## CCNF – Cyclin-F, Homo sapiens

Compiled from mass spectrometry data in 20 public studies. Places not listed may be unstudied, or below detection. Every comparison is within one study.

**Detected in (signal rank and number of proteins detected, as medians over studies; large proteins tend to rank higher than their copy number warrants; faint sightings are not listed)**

  HEK293T cells [#5700 of 9300 (2 studies, 5500 to 5900)]
  D283 Med cells [#6300 of 9600 (1 study)]
  LS180 cells [#7000 of 11000 (1 study)]

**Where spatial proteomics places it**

  mitochondrion (UniProt gives nucleus and cytoplasm) [NCI-H2009 cells]

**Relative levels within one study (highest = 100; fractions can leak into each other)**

  MCF7 cells 100, T47D cells 93, HCC38 cells 80, CAL-51 cells 73, down to SUM149PT cells 29

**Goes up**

  MLN4924 (2 µM, 6 h) vs DMSO, in human HEK293T cells: 5.1x (n=3)
  MLN4924 (2 µM, 24 h) vs DMSO, in human HEK293T cells: 7.6x (n=3)
  8 uM Bortezomib (4 h) vs untreated, proliferative cells, in human IMR90 lung fibroblasts: 2.2x (n=4)
  8 uM Bortezomib (4 h) vs untreated, senescent cells, in human IMR90 lung fibroblasts: quantified only in Senescent + Bortezomib (n=4)
  day 1 vs day 0 of neuronal differentiation, in H9 human embryonic stem cells differentiating into induced neurons by NGN2 induction: 1.6x (n=2)

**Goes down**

  Torin vs DMSO, in cultured human cells (FamC set): 2.2x (n=4)
  Torin vs DMSO, in cultured human cells (FamB set): 1.7x (n=4)
  gefitinib-resistant HCC827/GR vs parental HCC827, in human HCC827 lung adenocarcinoma cells: quantified only in HCC827 parental (n=3)
  doxycycline-induced AFG3L2 E408Q vs uninduced (DMSO), in human HEK cells with inducible His-tagged AFG3L2: 2.4x (n=5)
  doxycycline-induced SPG7 E409Q vs uninduced (DMSO), in human HEK cells with inducible His-tagged SPG7: 3x (n=5)
  10 mM FAC vs untreated, in human Huh7 hepatoma cells: 1.6x (n=4)
  10 mM FAC with copper vs untreated, in human Huh7 hepatoma cells: 2.2x (n=4)
  replicative senescence vs proliferative, in human IMR90 lung fibroblasts: quantified only in Proliferative (n=4)
  replicative senescence vs proliferative, both treated with 8 uM Bortezomib for 4 h, in human IMR90 lung fibroblasts: 1.7x (n=4)
  day 4 vs day 0 of neuronal differentiation, in H9 human embryonic stem cells differentiating into induced neurons by NGN2 induction: 1.8x (n=2)
  day 6 vs day 0 of neuronal differentiation, in H9 human embryonic stem cells differentiating into induced neurons by NGN2 induction: 1.8x (n=2)
  day 8 vs day 0 of neuronal differentiation, in H9 human embryonic stem cells differentiating into induced neurons by NGN2 induction: 1.8x (n=2)
  day 10 vs day 0 of neuronal differentiation, in H9 human embryonic stem cells differentiating into induced neurons by NGN2 induction: 1.9x (n=2)
  day 12 vs day 0 of neuronal differentiation, in H9 human embryonic stem cells differentiating into induced neurons by NGN2 induction: 1.8x (n=2)
  day 7 of neuronal induction vs undifferentiated iPSCs, in human iPSC-derived cells carrying doxycycline-inducible NGN2, cultured feeder-free: quantified only in iPSC (n=3)
  day 14 of neuronal induction vs undifferentiated iPSCs, in human iPSC-derived cells carrying doxycycline-inducible NGN2, cultured feeder-free: quantified only in iPSC (n=3)

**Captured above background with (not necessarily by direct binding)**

  PLK1-3HA pull-down vs control pull-down, in anti-HA pull-downs from human cultured cells arrested in mitosis with nocodazole and treated with BI-2536: quantified only in PLK1-3HA (n=6)
  APEX2-CCNF biotinylation with biotin-phenol vs without biotin-phenol, in streptavidin pull-downs from human SH-SY5Y cells stably expressing myc-APEX2-CCNF: 22x (n=3)
  HA-FLAG-CCNF pull-down vs HA-FLAG-TBC1D7 pull-down, in anti-HA pull-downs from human SH-SY5Y cells stably expressing HA-FLAG-tagged proteins: 54x (n=3)

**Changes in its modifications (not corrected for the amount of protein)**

  K766 acetylation (P41002): MS-275 (3 µM, 6 h) vs untreated, in human HAP1 cells: 1.3x lower (n=3)
  K766 acetylation (P41002): MS-275 (3 µM, 24 h) vs untreated, in human HAP1 cells: 1.4x lower (n=3)
  S577 phosphorylation (P41002): DYRK1B-SFB overexpression (doxycycline, 36 h) vs DYRK1B control line, in human RPE1 epithelial cells: 3.1x lower (n=2)
  S577 phosphorylation (P41002): 4 days vs 0 min of differentiation, in human pluripotent stem cells differentiating into cerebral organoids: 1.3x lower (n=4)
  S577 phosphorylation (P41002): 8 days vs 0 min of differentiation, in human pluripotent stem cells differentiating into cerebral organoids: 2x lower (n=4)
  S774 phosphorylation (P41002): HBSS starvation (1 h) vs fed DMEM, in human A549 cells: 2.3x lower (n=6)